TG 16:1_16:1_18:3

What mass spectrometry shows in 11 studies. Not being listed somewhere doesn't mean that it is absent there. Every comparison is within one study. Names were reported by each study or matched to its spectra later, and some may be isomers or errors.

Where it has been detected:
skeletal muscle (Danio rerio)	1 study
head (Drosophila melanogaster)	1 study
bone (Homo sapiens)	1 study
blood plasma (Homo sapiens)	1 study
adipocyte spheroids (Homo sapiens)	1 study
blood serum (Mus musculus)	1 study
ear skin (Mus musculus)	1 study
liver (Mus musculus)	1 study
liver tumor (Mus musculus)	1 study
mPDAC1 cells (Mus musculus)	1 study
pancreatic cancer cells (Mus musculus)	1 study
perigonadal white adipose tissue (Mus musculus)	1 study

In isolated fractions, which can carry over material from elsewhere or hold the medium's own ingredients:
skeletal muscle, mitochondria (Mus musculus)	1 study

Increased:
mouse pancreatic ductal adenocarcinoma mPDAC1 cells cultured in RPMI; alpha-eleostearic acid (50 uM, 24 h) vs vehicle, in RPMI: 3.2x (n=3)
mouse pancreatic ductal adenocarcinoma mPDAC1 cells cultured in tumor interstitial fluid medium (TIFM); alpha-eleostearic acid (50 uM, 24 h) vs vehicle, in TIFM: 3.9x (n=3)
mouse pancreatic ductal adenocarcinoma mPDAC1 cells cultured in TIFM supplemented with arginine (1.149 mM); alpha-eleostearic acid (50 uM, 24 h) vs vehicle, in TIFM plus arginine: 3.4x (n=3)
mouse mPDAC1 pancreatic cancer cells cultured in TIFM (tumor interstitial fluid medium); tung oil-BSA vs fatty acid-free BSA, cells in TIFM: 2.2x (n=3)
primary human subcutaneous white preadipocytes expanded in culture and differentiated into adipocytes; 3 days after induction of differentiation vs preadipocytes: 6.3x (n=3)

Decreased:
serum of adult male C57BL/6 mice; deoxycholic acid in drinking water vs plain water, both on chow diet: 2.1x (n=11)
serum of adult male C57BL/6 mice; high-fat diet vs chow diet, both with plain water: 2.7x (n=11)
ear skin of mice at 10 weeks of age; Spade vs wild type at 10 weeks: 4.1x (n=3)
KrasG12D; Trp53-null mouse pancreatic ductal adenocarcinoma cells (mPDAC1) cultured in RPMI-1640; lipid-depleted vs lipid-replete serum, in RPMI: 1.9x (n=3)
KrasG12D; Trp53-null mouse pancreatic ductal adenocarcinoma cells (mPDAC1) cultured in TIFM; lipid-depleted vs lipid-replete serum, in TIFM: 7.4x (n=3)
KrasG12D; Trp53-null mouse pancreatic ductal adenocarcinoma cells (mPDAC1) cultured in TIFM supplemented with 1.149 mM arginine; lipid-depleted vs lipid-replete serum, in TIFM + arginine: 3.5x (n=3)
perigonadal white adipose tissue of adult mice; adipocyte-specific HSL knockout vs control: 1.6x (n=4)